Proteins of the human 3-minute salivary pellicle formed on bovine enamel (rows 1–224 of 448)

The acquired pellicle is a thin protein film that forms within minutes on any surface exposed to saliva, and it governs how bacteria and other material later attach. Here slabs of bovine enamel, a common stand-in for human tooth enamel, were worn in the mouth of healthy adults for 3 minutes. The adsorbed proteins were then eluted and identified by in-gel digestion and LC-MS/MS.

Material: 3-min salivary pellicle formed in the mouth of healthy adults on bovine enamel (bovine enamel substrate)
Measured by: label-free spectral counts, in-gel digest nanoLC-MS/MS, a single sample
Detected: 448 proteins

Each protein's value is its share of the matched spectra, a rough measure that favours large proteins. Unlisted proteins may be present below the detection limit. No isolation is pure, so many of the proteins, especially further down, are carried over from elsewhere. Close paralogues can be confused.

Rank	Gene name	Protein id	Name	Abundance (ppm)	Known location
1	ZG16B	ZG16B_HUMAN	Zymogen granule protein 16 homolog B	24000	
2	ALB	P02768	Albumin	16000	secreted
3	S100A9	P06702	Protein S100-A9	14000	secreted and cytoplasm
4	TGM3	Q08188	Protein-glutamine gamma-glutamyltransferase E	13000	cytoplasm
5	S100A8	P05109	Protein S100-A8	12000	secreted and cytoplasm
6	P4HB	P07237	Protein disulfide-isomerase	12000	endoplasmic reticulum and melanosome
7	ACTB/ACTG1	P60709	Actin, cytoplasmic 1	12000	cytoplasm and cytoskeleton
8	LYZ	P61626	Lysozyme C	11000	secreted
9	KRT4	P19013	Keratin, type II cytoskeletal 4	11000	
10	HSPA5	P11021	Endoplasmic reticulum chaperone BiP	11000	endoplasmic reticulum and melanosome
11	PIP	P12273	Prolactin-inducible protein	11000	secreted
12	KRT13	P13646	Keratin, type I cytoskeletal 13	9900	
13	SERPINB3	P29508	Serpin B3	9600	cytoplasm
14	KRT5	P13647	Keratin, type II cytoskeletal 5	9300	cytoplasm
15	SERPINB1	P30740	Leukocyte elastase inhibitor	9000	secreted and cytoplasm
16	EZR	P15311	Ezrin	8500	apical cell membrane and cell projection
17	HSP90AB1	P08238	Heat shock protein HSP 90-beta	8300	cytoplasm and melanosome
18	ANXA1	P04083	Annexin A1	8200	nucleus and cytoplasm
19	AMY1A	AMY1_HUMAN	Alpha-amylase 1	7900	
20	HSPA8	P11142	Heat shock cognate 71 kDa protein	7800	cytoplasm and melanosome
21	CRNN	Q9UBG3	Cornulin	7600	cytoplasm
22	KRT14	P02533	Keratin, type I cytoskeletal 14	7500	cytoplasm and nucleus
23	A2ML1	A8K2U0	Alpha-2-macroglobulin-like protein 1	7400	secreted
24	SFN	P31947	14-3-3 protein sigma	7000	cytoplasm and nucleus
25	YWHAZ	P63104	14-3-3 protein zeta/delta	6500	cytoplasm and melanosome
26	KRT6A	P02538	Keratin, type II cytoskeletal 6A	6400	
27	MYH9	P35579	Myosin-9	6300	cytoplasm and cytoskeleton
28	SPARCL1	Q14515	SPARC-like protein 1	6000	secreted and extracellular space
29	PDIA4	P13667	Protein disulfide-isomerase A4	6000	endoplasmic reticulum and melanosome
30	HSPA1A/HSPA1B	P0DMV8	Heat shock 70 kDa protein 1A	5800	cytoplasm and nucleus
31	ENO1	P06733	Alpha-enolase	5700	cytoplasm and cell membrane
32	SERPINB13	Q9UIV8	Serpin B13	5600	cytoplasm
33	SPRR3	Q9UBC9	Small proline-rich protein 3	5500	cytoplasm
34	PDIA3	P30101	Protein disulfide-isomerase A3	5500	endoplasmic reticulum and melanosome
35	SERPINB5	P36952	Serpin B5	5400	secreted and extracellular space
36	TXN	P10599	Thioredoxin	5300	nucleus and cytoplasm
37	ANXA2	P07355	Annexin A2	5300	secreted and extracellular space
38	GAPDH	P04406	Glyceraldehyde-3-phosphate dehydrogenase	5300	cytoplasm and cytosol
39	ACTN4	O43707	Alpha-actinin-4	5000	nucleus and cytoplasm
40	KRT16	P08779	Keratin, type I cytoskeletal 16	4800	
41	YWHAE	P62258	14-3-3 protein epsilon	4700	nucleus and cytoplasm
42	AZGP1	P25311	Zinc-alpha-2-glycoprotein	4400	secreted
43	SPINK5	Q9NQ38	Serine protease inhibitor Kazal-type 5	4400	secreted
44	PPIB	P23284	Peptidyl-prolyl cis-trans isomerase B	4400	virion and endoplasmic reticulum
45	HSPB1	P04792	Heat shock protein beta-1	4400	cytoplasm and nucleus
46	ALDOA	P04075	Fructose-bisphosphate aldolase A	4300	cytoplasm and myofibril
47	ENDOU	P21128	Uridylate-specific endoribonuclease	4300	secreted
48	PGK1	P00558	Phosphoglycerate kinase 1	4200	cytoplasm and cytosol
49	GSTP1	P09211	Glutathione S-transferase P	4200	cytoplasm and mitochondrion
50	FCGBP	Q9Y6R7	IgGFc-binding protein	4200	secreted
51	EEF1A1/EEF1A1P5	P68104	Elongation factor 1-alpha 1	4100	cytoplasm and nucleus
52	TF	P02787	Serotransferrin	4100	secreted
53	CSTB	P04080	Cystatin-B	4100	cytoplasm and nucleus
54	LTF	P02788	Lactotransferrin	4100	secreted and cytoplasmic granule
55	C3	P01024	Complement C3	4100	secreted and cell surface
56	IVL	P07476	Involucrin	4000	cytoplasm
57	HSP90AA1	P07900	Heat shock protein HSP 90-alpha	4000	nucleus and cytoplasm
58	CALR	P27797	Calreticulin	4000	endoplasmic reticulum and cytoplasm
59	CLIC1	O00299	Chloride intracellular channel protein 1	4000	nucleus and cytoplasm
60	DSG3	P32926	Desmoglein-3	3900	cell membrane and cell junction
61	GDI2	P50395	Rab GDP dissociation inhibitor beta	3900	cytoplasm and membrane
62	SLPI	P03973	Antileukoproteinase	3700	secreted
63	PPIA	P62937	Peptidyl-prolyl cis-trans isomerase A	3600	cytoplasm and secreted
64	EEF2	P13639	Elongation factor 2	3600	cytoplasm and nucleus
65	FABP5	Q01469	Fatty acid-binding protein 5	3600	cytoplasm and nucleus
66	ERO1A	Q96HE7	ERO1-like protein alpha	3600	endoplasmic reticulum and Golgi
67	IL1RN	P18510	Interleukin-1 receptor antagonist protein	3500	secreted and cytoplasm
68	PLS3	P13797	Plastin-3	3500	cytoplasm
69	CSTA	P01040	Cystatin-A	3500	cytoplasm
70	LMNA	P02545	Prelamin-A/C	3400	nucleus and nucleoplasm
71	IGKC	P01834	Immunoglobulin kappa constant	3400	secreted and cell membrane
72	LCP1	P13796	Plastin-2	3400	cytoplasm and cytoskeleton
73	PGD	P52209	6-phosphogluconate dehydrogenase, decarboxylating	3400	cytoplasm
74	PRDX1	Q06830	Peroxiredoxin-1	3400	cytoplasm and melanosome
75	BPIFA2	Q96DR5	BPI fold-containing family A member 2	3300	secreted
76	P0DOX5	P0DOX5	Immunoglobulin gamma-1 heavy chain	3300	secreted and cell membrane
77	CALML3	P27482	Calmodulin-like protein 3	3300	
78	DSG1	Q02413	Desmoglein-1	3300	cell membrane and cell junction
79	APOA1	P02647	Apolipoprotein A-I	3300	secreted
80	PKM	P14618	Pyruvate kinase PKM	3300	cytoplasm and nucleus
81	ALDH3A1	P30838	Aldehyde dehydrogenase, dimeric NADP-preferring	3200	cytoplasm
82	DSP	P15924	Desmoplakin	3200	cell junction and desmosome
83	IGHA1	P01876	Immunoglobulin heavy constant alpha 1	3200	secreted and cell membrane
84	SERPINA1	P01009	Alpha-1-antitrypsin	3200	secreted and endoplasmic reticulum
85	PRDX6	P30041	Peroxiredoxin-6	3200	cytoplasm and lysosome
86	FAM129B	NIBL1_HUMAN	Niban-like protein 1	3200	
87	CST2	P09228	Cystatin-SA	3200	secreted
88	CBR3	O75828	Carbonyl reductase [NADPH] 3	3000	cytoplasm
89	CAPN1	P07384	Calpain-1 catalytic subunit	3000	cytoplasm and cell membrane
90	GBP6	Q6ZN66	Guanylate-binding protein 6	3000	cytoplasmic vesicle
91	CFL1	P23528	Cofilin-1	3000	nucleus and cytoplasm
92	CRABP2	P29373	Cellular retinoic acid-binding protein 2	2900	cytoplasm and endoplasmic reticulum
93	NHERF1	O14745	Na(+)/H(+) exchange regulatory cofactor NHE-RF1	2900	cytoplasm and apical cell membrane
94	SERPINB2	P05120	Plasminogen activator inhibitor 2	2900	cytoplasm and secreted
95	TKT	P29401	Transketolase	2800	
96	MDH2	P40926	Malate dehydrogenase, mitochondrial	2800	mitochondrion
97	TUBB4B	P68371	Tubulin beta-4B chain	2800	cytoplasm and cytoskeleton
98	CA6	P23280	Carbonic anhydrase 6	2700	secreted
99	ANXA8	P13928	Annexin A8	2600	
100	PIGR	P01833	Polymeric immunoglobulin receptor	2600	cell membrane and secreted
101	NCCRP1	Q6ZVX7	F-box only protein 50	2600	cytoplasm
102	CST1	P01037	Cystatin-SN	2600	secreted
103	HSP90B1	P14625	Endoplasmin	2600	endoplasmic reticulum and sarcoplasmic reticulum lumen
104	LEG1	Q6P5S2	Protein LEG1 homolog	2500	secreted
105	PA2G4	Q9UQ80	Proliferation-associated protein 2G4	2500	cytoplasm and nucleus
106	NPEPPS	P55786	Puromycin-sensitive aminopeptidase	2500	cytoplasm and cytosol
107	GSN	P06396	Gelsolin	2500	cytoplasm and cytoskeleton
108	CRISP3	P54108	Cysteine-rich secretory protein 3	2500	secreted
109	NAGK	Q9UJ70	N-acetyl-D-glucosamine kinase	2300	
110	TUBA1A/TUBA1B/TUBA1C	Q71U36	Tubulin alpha-1A chain	2300	cytoplasm and cytoskeleton
111	PGAM1	P18669	Phosphoglycerate mutase 1	2200	
112	PPP1R7	Q15435	Protein phosphatase 1 regulatory subunit 7	2200	nucleus
113	TPT1	P13693	Translationally-controlled tumor protein	2200	cytoplasm
114	PRDX5	P30044	Peroxiredoxin-5, mitochondrial	2200	mitochondrion and cytoplasm
115	YWHAB	P31946	14-3-3 protein beta/alpha	2200	cytoplasm and melanosome
116	ADH7	P40394	All-trans-retinol dehydrogenase [NAD(+)] ADH7	2200	cytoplasm
117	PAM	P19021	Peptidyl-glycine alpha-amidating monooxygenase	2100	cytoplasmic vesicle and secretory vesicle membrane
118	UBA1	P22314	Ubiquitin-like modifier-activating enzyme 1	2100	cytoplasm and mitochondrion
119	KRT78	Q8N1N4	Keratin, type II cytoskeletal 78	2100	
120	MGP	P08493	Matrix Gla protein	2100	secreted
121	HNRNPK	P61978	Heterogeneous nuclear ribonucleoprotein K	2100	cytoplasm and nucleus
122	TPI1	P60174	Triosephosphate isomerase	2100	cytoplasm
123	CAP1	Q01518	Adenylyl cyclase-associated protein 1	2000	cell membrane
124	LCN1	P31025	Lipocalin-1	2000	secreted
125	NME2	P22392	Nucleoside diphosphate kinase B	2000	cytoplasm and cell projection
126	CAPG	P40121	Macrophage-capping protein	2000	nucleus and cytoplasm
127	CES2	O00748	Cocaine esterase	2000	endoplasmic reticulum
128	SBSN	Q6UWP8	Suprabasin	2000	secreted
129	TXNL1	O43396	Thioredoxin-like protein 1	2000	cytoplasm and nucleus
130	PFN1	P07737	Profilin-1	2000	cytoplasm and cytoskeleton
131	PTGR1	Q14914	Prostaglandin reductase 1	2000	cytoplasm
132	LPO	P22079	Lactoperoxidase	1900	secreted and cytoplasm
133	CDC37	Q16543	Hsp90 co-chaperone Cdc37	1900	cytoplasm
134	HSPA4	P34932	Heat shock 70 kDa protein 4	1900	cytoplasm
135	VPS4B	O75351	Vacuolar protein sorting-associated protein 4B	1900	late endosome membrane
136	IQGAP1	P46940	Ras GTPase-activating-like protein IQGAP1	1900	cell membrane and nucleus
137	PDIA6	Q15084	Protein disulfide-isomerase A6	1900	endoplasmic reticulum and cell membrane
138	ECM1	Q16610	Extracellular matrix protein 1	1800	secreted and extracellular space
139	NAMPT	P43490	Nicotinamide phosphoribosyltransferase	1800	nucleus and cytoplasm
140	B2M	P61769	Beta-2-microglobulin	1800	secreted and cell surface
141	PDCD6IP	Q8WUM4	Programmed cell death 6-interacting protein	1800	cytoplasm and cytosol
142	CST3	P01034	Cystatin-C	1800	secreted
143	GPI	P06744	Glucose-6-phosphate isomerase	1800	cytoplasm and secreted
144	ST13	P50502	Hsc70-interacting protein	1800	cytoplasm
145	SULT2B1	O00204	Sulfotransferase 2B1	1800	cytoplasm and cytosol
146	EEF1G	P26641	Elongation factor 1-gamma	1800	
147	CLIC3	O95833	Chloride intracellular channel protein 3	1800	nucleus and membrane
148	SH3GL1	Q99961	Endophilin-A2	1800	cytoplasm and early endosome membrane
149	KRT77	Q7Z794	Keratin, type II cytoskeletal 1b	1800	
150	PEBP1	P30086	Phosphatidylethanolamine-binding protein 1	1600	cytoplasm
151	DEFA1/DEFA3	P59665	Neutrophil defensin 1	1600	secreted
152	CMPK1	P30085	UMP-CMP kinase	1600	nucleus and cytoplasm
153	EIF5A	P63241	Eukaryotic translation initiation factor 5A-1	1600	cytoplasm and nucleus
154	IGLL5	P0DOX8	Immunoglobulin lambda-1 light chain	1600	secreted and cell membrane
155	IL18	Q14116	Interleukin-18	1600	cytoplasm and cytosol
156	CHMP4B	Q9H444	Charged multivesicular body protein 4b	1600	cytoplasm and cytosol
157	CST5	P28325	Cystatin-D	1600	secreted
158	NDRG1	Q92597	Protein NDRG1	1500	cytoplasm and cytosol
159	MYL6	P60660	Myosin light polypeptide 6	1500	
160	CAPNS1	P04632	Calpain small subunit 1	1500	cytoplasm and cell membrane
161	MUC7	Q8TAX7	Mucin-7	1500	secreted
162	PNP	P00491	Purine nucleoside phosphorylase	1500	cytoplasm
163	YWHAQ	P27348	14-3-3 protein theta	1500	cytoplasm
164	DDX39B	Q13838	Spliceosome RNA helicase DDX39B	1500	nucleus and cytoplasm
165	LCN2	P80188	Neutrophil gelatinase-associated lipocalin	1500	secreted and cytoplasmic granule lumen
166	LDHA	P00338	L-lactate dehydrogenase A chain	1500	cytoplasm
167	MPO	P05164	Myeloperoxidase	1500	lysosome
168	RPSA	P08865	Small ribosomal subunit protein uS2	1400	cell membrane and cytoplasm
169	TPM4	P67936	Tropomyosin alpha-4 chain	1400	cytoplasm and cytoskeleton
170	MTPN	P58546	Myotrophin	1400	cytoplasm and nucleus
171	SCP2	NLTP_HUMAN	Non-specific lipid-transfer protein	1400	
172	PARK7	Q99497	Parkinson disease protein 7	1400	cell membrane and cytoplasm
173	TALDO1	P37837	Transaldolase	1400	nucleus and cytoplasm
174	CTSD	P07339	Cathepsin D	1400	lysosome and melanosome
175	LTA4H	P09960	Leukotriene A-4 hydrolase	1400	cytoplasm
176	HDGF	P51858	Hepatoma-derived growth factor	1400	nucleus and cytoplasm
177	ERP29	P30040	Endoplasmic reticulum resident protein 29	1400	endoplasmic reticulum and melanosome
178	PCBP1	Q15365	Poly(rC)-binding protein 1	1400	nucleus and cytoplasm
179	KRT17	Q04695	Keratin, type I cytoskeletal 17	1300	cytoplasm
180	SERPINB4	P48594	Serpin B4	1300	cytoplasm
181	DSC2	Q02487	Desmocollin-2	1300	cell membrane and cell junction
182	BPIFB1	Q8TDL5	BPI fold-containing family B member 1	1300	secreted
183	IGHG2	P01859	Immunoglobulin heavy constant gamma 2	1300	secreted and cell membrane
184	UBA52/RPS27A/UBB/…	P62987	Ubiquitin-ribosomal protein eL40 fusion protein	1300	cytoplasm and nucleus
185	CLCA4	Q14CN2	Calcium-activated chloride channel regulator 4	1300	cell membrane and apical cell membrane
186	GANAB	Q14697	Neutral alpha-glucosidase AB	1300	endoplasmic reticulum and Golgi
187	CAST	P20810	Calpastatin	1300	
188	CBR1	P16152	Carbonyl reductase [NADPH] 1	1300	cytoplasm
189	PRKCSH	P14314	Glucosidase 2 subunit beta	1300	endoplasmic reticulum
190	PRR27	Q6MZM9	Proline-rich protein 27	1300	secreted
191	TAGLN2	P37802	Transgelin-2	1300	
192	IGLC2/IGLC3	P0DOY2	Immunoglobulin lambda constant 2	1200	secreted and cell membrane
193	CXCL5	P42830	C-X-C motif chemokine 5	1200	secreted
194	ARHGDIB	P52566	Rho GDP-dissociation inhibitor 2	1200	cytoplasm and cytosol
195	OSTF1	Q92882	Osteoclast-stimulating factor 1	1200	cytoplasm
196	S100A14	Q9HCY8	Protein S100-A14	1200	cytoplasm
197	JUP	P14923	Junction plakoglobin	1200	cell junction and adherens junction
198	KRT76	Q01546	Keratin, type II cytoskeletal 2 oral	1200	
199	HRNR	Q86YZ3	Hornerin	1200	cytoplasmic granule
200	MDH1	P40925	Malate dehydrogenase, cytoplasmic	1200	cytoplasm and cytosol
201	LGALS7	P47929	Galectin-7	1200	cytoplasm and nucleus
202	ARF1/ARF3	P84077	ADP-ribosylation factor 1	1200	Golgi and synapse
203	AKR1B10	O60218	Aldo-keto reductase family 1 member B10	1200	lysosome and secreted
204	PRDX2	P32119	Peroxiredoxin-2	1200	cytoplasm
205	SERPINB6	P35237	Serpin B6	1200	cytoplasm
206	TPPP3	Q9BW30	Tubulin polymerization-promoting protein family member 3	1200	cytoplasm and cytoskeleton
207	BLVRA	P53004	Biliverdin reductase A	1200	cytoplasm and cytosol
208	RNASET2	O00584	Ribonuclease T2	1100	secreted and lysosome
209	FAM25A/FAM25C/FAM25G	B3EWG3	Protein FAM25A	1100	
210	SH3BGRL3	Q9H299	SH3 domain-binding glutamic acid-rich-like protein 3	1100	cytoplasm and cytosol
211	SPRR1B	P22528	Cornifin-B	1100	cytoplasm
212	SRSF3	P84103	Serine/arginine-rich splicing factor 3	1100	nucleus and cytoplasm
213	S100A11	P31949	Protein S100-A11	1100	cytoplasm and nucleus
214	NACA	E9PAV3	Nascent polypeptide-associated complex subunit alpha, muscle-specific form	1100	cytoplasm and nucleus
215	CAPZA1	P52907	F-actin-capping protein subunit alpha-1	1100	cytoplasm and cytoskeleton
216	TCN1	P20061	Transcobalamin-1	1100	secreted
217	EIF6	P56537	Eukaryotic translation initiation factor 6	1100	cytoplasm and nucleus
218	DSC1	Q08554	Desmocollin-1	1100	cell membrane and cell junction
219	NUCB2	P80303	Nucleobindin-2	1100	Golgi and membrane
220	NSFL1C	Q9UNZ2	NSFL1 cofactor p47	1100	nucleus and Golgi
221	MANF	P55145	Mesencephalic astrocyte-derived neurotrophic factor	1100	secreted and endoplasmic reticulum
222	HIBCH	Q6NVY1	3-hydroxyisobutyryl-CoA hydrolase, mitochondrial	1100	mitochondrion
223	HMGB1	P09429	High mobility group protein B1	1100	nucleus and chromosome
224	ALDH9A1	P49189	4-trimethylaminobutyraldehyde dehydrogenase	1100	cytoplasm and cytosol

Secreted salivary proteins such as ZG16B, lysozyme, prolactin-inducible protein, amylase and BPIFA2 sit alongside markers of the oral lining (keratins 4 and 13, cornulin, SPRR3 and transglutaminase 3). Many intracellular proteins, including ER chaperones, heat-shock proteins and glycolytic enzymes, point to shed epithelial cells or cell debris in the film. S100A8/A9 suggests a contribution from neutrophils, and albumin a contribution from serum, probably via gingival crevicular fluid. Values are each protein's share of the total protein signal in the sample, not absolute amounts.